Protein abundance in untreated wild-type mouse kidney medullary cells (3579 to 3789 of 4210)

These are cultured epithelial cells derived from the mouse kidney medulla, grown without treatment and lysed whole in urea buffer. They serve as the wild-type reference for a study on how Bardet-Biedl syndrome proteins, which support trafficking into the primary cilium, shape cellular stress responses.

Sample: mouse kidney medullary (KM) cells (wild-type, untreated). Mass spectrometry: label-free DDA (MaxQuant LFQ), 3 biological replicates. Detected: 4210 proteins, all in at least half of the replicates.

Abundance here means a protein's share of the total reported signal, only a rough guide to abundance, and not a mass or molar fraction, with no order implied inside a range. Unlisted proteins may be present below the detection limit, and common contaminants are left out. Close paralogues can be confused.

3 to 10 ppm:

  5730455P16Rik
  Abcf3
  Acad11
  Adgre5
  Adprs
  Agap1
  Anapc2
  Ankrd13a
  Ankrd50
  Antxr2
  Araf
  Arb2a
  Arfrp1
  Arhgef10l
  Arid4b
  Arl6ip5
  Atg7
  Bptf
  Brd8
  Brox
  Camk1
  Cask
  Cc2d1a
  Ccdc134
  Cdc26
  Cdk12
  Cdkn2b
  Cdyl
  Chek2
  Chid1
  Chmp6
  Chuk
  Ckap4
  Col4a1
  Cox19
  Ctu2
  D8Ertd738e
  Dcaf7
  Dcun1d5
  Dda1
  Dennd10
  Dgcr8
  Dhodh
  Dhps
  Dhrs7b
  Dock1
  Dpm3
  Dpysl3
  Dst
  Ecsit
  Eipr1
  Elmo2
  Entpd5
  Ep400
  Epdr1
  Exoc2
  Fam193a
  Fastkd2
  Fdx2
  Fnta
  Foxp4
  Fyttd1
  Gabarapl2
  Gcc1
  Gemin6
  Gipc2
  Gle1
  Glmp
  Golm2
  Gpx1
  Grb7
  Grk2
  Gstm5
  Gtf2h3
  Guk1
  Gyg1
  H2-D1/H2-L
  Herc4
  Hmgcr
  Hnf1b
  Hpf1
  Hsd17b7
  Hsdl2
  Iba57
  Ift22
  Inppl1
  Irf3
  Klc2
  Kti12
  Lamc1
  Lamc2
  Ldah
  Map3k7
  Max
  Med14
  Med23
  Med24
  Med29
  Med6
  Mfn2
  Micos10
  Mogs
  Mrpl35
  Mtif2
  Mtmr10
  Mtmr2
  Naa40
  Nab1
  Nab2
  Nabp2
  Ncapg2
  Ncor1
  Ndufaf3
  Nr3c1
  Nrf1
  Opa3
  Orc3
  Os9
  Osbpl2
  Otud7b
  Oxa1l
  P2rx4
  Pak1
  Pak4
  Papola
  Pdcl
  Pdp2
  Pdxk
  Peak1
  Pex5
  Pmvk
  Poglut1
  Pole
  Polr3h
  Pon3
  Ppp1r9a
  Ppp6r1
  Prepl
  Psd3
  Ptgs2
  Pusl1
  Ashwin (Q922M7)
  Qtrt1
  Rab11fip1
  Rab12
  Rabggta
  Ralgapb
  Rbm34
  Rbm38/Rbm24
  Rbmx2
  Rbpms2
  Reep6
  Rfx1
  Rhot2
  Rmdn1
  Romo1
  Rps6ka1
  Sdad1
  Sdhaf2
  Sec11a
  Sec63
  Septin10
  Sestd1
  Sh3glb2
  Shank2
  Slc12a9
  Slc16a1
  Slc1a5
  Slc25a22
  Slc35e1
  Smim20
  Sms
  Snx8
  Sorcs2
  Sp3
  Spc24
  Spc25
  Srbd1
  Ssbp1
  Stambpl1
  Supv3l1
  Taf5
  Tapbp
  Tbc1d5
  Tex30
  Thada
  Thbd
  Timm29
  Tmem126a
  Tomm40
  Top3b
  Trappc11
  Trim32
  Tspan31
  Ttc33
  Ttk
  Tubb2a
  Ube2e1
  Ubfd1
  Unc13d
  Usf2
  Usp16
  Usp8
  Vmp1
  Vps37b
  Vps72
  Vrk3
  Wdr76
  Xpot
  Zmpste24
  Zmym4